## Drebrin-like protein (Dbnl), Rattus norvegicus [Q9JHL4]

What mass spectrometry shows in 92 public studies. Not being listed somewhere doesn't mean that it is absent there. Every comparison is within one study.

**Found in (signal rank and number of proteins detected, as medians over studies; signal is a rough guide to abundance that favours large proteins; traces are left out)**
visual cortex — no. 310 of 1900 (1 study)
spleen — no. 370 of 2600 (1 study)
cerebellum molecular layer — no. 560 of 5100 (1 study)
thymus — no. 500 of 3800 (1 study)
frontal cortex — no. 640 of 5800 (2 studies, 610 to 680)
C6 cells — no. 330 of 1300 (1 study)
cerebellar white matter — no. 660 of 4900 (1 study)
hippocampus — no. 620 of 4200 (10 studies, middle half 500 to 850)
lateral septum — no. 600 of 3800 (1 study)
medial amygdala — no. 770 of 4500 (1 study)
cardiomyocytes — no. 680 of 3500 (4 studies, 580 to 1200)
neocortex — no. 680 of 3300 (1 study)
medial prefrontal cortex — no. 810 of 4500 (1 study)
Sertoli cells — no. 810 of 4400 (1 study)
cerebral cortex — no. 790 of 3900 (1 study)
astrocytes — no. 770 of 3700 (1 study)
primitive heart tube — no. 1100 of 7100 (1 study)
INS-1 cells — no. 950 of 5000 (1 study)
cardiac fibroblasts — no. 720 of 2800 (1 study)
cortical neurons — no. 790 of 3300 (2 studies, 580 to 1000)
PC12 cells — no. 820 of 3600 (3 studies, 490 to 840)
cultured neuronal cells — no. 1100 of 6300 (1 study)
spermatocytes — no. 950 of 4300 (1 study)
trigeminal ganglion — no. 1000 of 4800 (1 study)
spermatids — no. 980 of 4200 (1 study)
lung — no. 1100 of 5100 (3 studies, 950 to 1100)
neurointermediate lobe of pituitary — no. 1300 of 7400 (2 studies, 1000 to 1600)
INS-1 832/13 cells — no. 870 of 3200 (1 study)
glomerulus — no. 1300 of 6200 (1 study)
heart primordium — no. 1400 of 7200 (1 study)
spinal cord — no. 1300 of 5500 (4 studies, 820 to 1400)
kidney tubules — no. 1400 of 5900 (1 study)
nucleus accumbens — no. 1400 of 5900 (2 studies, 1300 to 1500)
oligodendrocyte precursor cells — no. 1000 of 3400 (1 study)
INS-1E cells — no. 1400 of 6300 (2 studies, 1100 to 1800)
brain — no. 1000 of 3200 (9 studies, middle half 680 to 1000)
NR8383 cells — no. 1400 of 6000 (1 study)
right ventricle — no. 1400 of 5300 (1 study)
kidney — no. 1200 of 4000 (6 studies, 880 to 1400)
heart ventricle — no. 880 of 2100 (1 study)
skeletal muscle — no. 1100 of 3400 (1 study)
colon — no. 830 of 1800 (1 study)
right atrium — no. 1500 of 5700 (1 study)
spinal dorsal horn — no. 830 of 1700 (1 study)
bone marrow mesenchymal stromal cells — no. 1700 of 7300 (1 study)
left atrium — no. 1500 of 5600 (1 study)
heart — no. 1300 of 4100 (10 studies, middle half 1000 to 1600)
liver — no. 1200 of 3400 (11 studies, middle half 940 to 1400)
left ventricle — no. 1600 of 5400 (1 study)
ependymal cells — no. 750 of 1100 (1 study)
RCS cells — no. 1400 of 3400 (1 study)
prostate — no. 1500 of 3900 (1 study)
testis — no. 1500 of 3000 (4 studies, 1200 to 1700)
heart left ventricle — no. 1600 of 3300 (4 studies, 1400 to 2200)
submandibular gland — no. 2000 of 4700 (1 study)
ovary — no. 1500 of 2400 (1 study)
atrial cardiomyocytes — no. 2300 of 4400 (1 study)

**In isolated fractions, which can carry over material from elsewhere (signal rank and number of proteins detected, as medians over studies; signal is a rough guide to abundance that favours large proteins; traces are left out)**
frontal cortex, synaptosomes — no. 730 of 6700 (1 study)
INS-1E cells, cytoplasm — no. 950 of 6800 (1 study)
hippocampus, synaptoneurosomes — no. 810 of 3800 (1 study)

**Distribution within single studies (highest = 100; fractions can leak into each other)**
spleen 100, brain 33, lung 23, kidney 22, down to testis 13
fractions of INS-1E cells: cytoplasm 100, whole 35, membranes 3, nucleus 3

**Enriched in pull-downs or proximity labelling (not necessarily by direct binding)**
wild-type 14-3-3 pull-down vs K49E mutant 14-3-3 pull-down, both with vehicle [GST-14-3-3 epsilon pull-downs from cortical neuron lysate of embryonic rats]: quantified only in WT vehicle (n=3)

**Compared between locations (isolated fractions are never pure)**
brain vs liver [Rattus norvegicus]: 1.9× higher (n=3)
cytoplasm vs total lysate [Rattus norvegicus INS-1E cells]: 2.1× higher (n=3)
membrane fraction vs total lysate [Rattus norvegicus INS-1E cells]: 14× lower (n=3)
nucleus vs total lysate [Rattus norvegicus INS-1E cells]: 12× lower (n=3)
skeletal muscle vs heart [Rattus norvegicus]: 2× lower (n=8, technical repeats)

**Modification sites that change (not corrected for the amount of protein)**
S277 phosphorylation (Q9JHL4): DNP vs untreated [differentiated rat L6 myotubes]: 2.7× lower (n=4)
S277 phosphorylation (Q9JHL4): aripiprazole vs untreated [differentiated rat L6 myotubes]: 2.6× lower (n=4)
T299 phosphorylation (Q9JHL4): DNP vs untreated [differentiated rat L6 myotubes]: 3.3× lower (n=4)
T299 phosphorylation (Q9JHL4): aripiprazole vs untreated [differentiated rat L6 myotubes]: 2.1× lower (n=4)
T299 phosphorylation (Q9JHL4): hyperosmotic stress vs untreated [differentiated rat L6 myotubes]: 1.5× lower (n=3)